## Uncharacterized protein (CHLRE_02g118600v5) in Chlamydomonas reinhardtii

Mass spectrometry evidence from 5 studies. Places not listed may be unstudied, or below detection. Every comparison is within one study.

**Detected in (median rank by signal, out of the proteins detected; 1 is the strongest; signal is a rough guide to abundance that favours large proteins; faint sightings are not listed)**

* cultured cells: no. 2200 of 6200 (4 studies, 970 to 3500)

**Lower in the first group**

* very low CO2 (24 h) vs high CO2, in wild type [Chlamydomonas reinhardtii CC-4349 cells grown photoautotrophically]: 4.7-fold (n=6)

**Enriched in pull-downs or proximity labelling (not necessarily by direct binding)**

* uL5c-HA pull-down vs untagged control, both after 180 min at 40 °C [anti-HA pull-downs of plastid ribosomes (uL5c-HA) from Chlamydomonas reinhardtii CC-1690 cells vs anti-HA pull-downs from Chlamydomonas reinhardtii CC-1690 cells without HA-tagged protein]: quantified only in L5-HA 180 min heat (n=3)